**Dnmt3a – DNA (cytosine-5)-methyltransferase 3A, Rattus norvegicus**

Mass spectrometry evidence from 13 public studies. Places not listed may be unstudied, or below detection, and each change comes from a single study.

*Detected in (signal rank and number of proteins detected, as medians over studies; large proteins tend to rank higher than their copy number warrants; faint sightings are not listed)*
  heart primordium [#740 of 7200 (1 study)]
  INS-1 832/13 cells [#790 of 3200 (1 study)]
  primitive heart tube [#1300 of 7100 (1 study)]
  thymus [#1000 of 3800 (1 study)]
  ovary [#820 of 2400 (1 study)]
  INS-1E cells [#1600 of 6300 (2 studies, 1400 to 1700)]
  INS-1 cells [#1900 of 5000 (1 study)]
  cortical neurons [#2100 of 4700 (1 study)]
  atrial cardiomyocytes [#2700 of 4400 (1 study)]
  cardiomyocytes [#3200 of 5500 (1 study)]
  Sertoli cells [#3000 of 4400 (1 study)]

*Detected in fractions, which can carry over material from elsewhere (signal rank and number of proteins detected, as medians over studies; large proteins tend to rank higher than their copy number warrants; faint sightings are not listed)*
  INS-1E cells, nucleus [#230 of 9300 (1 study)]

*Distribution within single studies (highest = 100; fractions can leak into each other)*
  fractions of INS-1E cells: nucleus 100, whole 6, membranes 1, cytoplasm 1

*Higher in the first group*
  hippocampus of 8.5-month-old male rats | NHE6 knockout vs wild type | 1.5x (n=7)

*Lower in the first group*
  ventricular heart tissue of 3-week-old rats | Rbm20 knockout vs wild type | 2.1x (n=8)

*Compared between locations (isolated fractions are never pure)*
  Rattus norvegicus INS-1E cells | cytoplasm vs total lysate | 23x lower (n=3)
  Rattus norvegicus INS-1E cells | membrane fraction vs total lysate | 13x lower (n=3)
  Rattus norvegicus INS-1E cells | nucleus vs total lysate | 16x higher (n=3)